# Btbd1 BTB (POZ) domain containing 1 in Rattus norvegicus

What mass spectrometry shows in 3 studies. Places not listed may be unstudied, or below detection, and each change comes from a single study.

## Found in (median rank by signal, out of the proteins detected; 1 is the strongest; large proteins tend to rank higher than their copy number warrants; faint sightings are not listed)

  R28 cells — #2500 of 4200 (1 study)
  INS-1E cells — #5600 of 10000 (1 study)

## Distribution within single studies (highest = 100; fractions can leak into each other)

  fractions of INS-1E cells: nucleus 100, cytoplasm 67, whole 49, membranes 31

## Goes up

  3 days of differentiation vs undifferentiated myoblasts, in membrane-enriched fraction of rat L6 myoblast cell line differentiated into myotubes: 1.4-fold (n=3)
  7-day myotubes vs undifferentiated myoblasts, in membrane-enriched fraction of rat L6 myoblast cell line differentiated into myotubes: 1.4-fold (n=3)

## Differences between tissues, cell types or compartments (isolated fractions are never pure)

  membrane fraction vs total lysate, in Rattus norvegicus INS-1E cells: 1.8-fold lower (n=3)
  nucleus vs total lysate, in Rattus norvegicus INS-1E cells: 1.9-fold higher (n=3)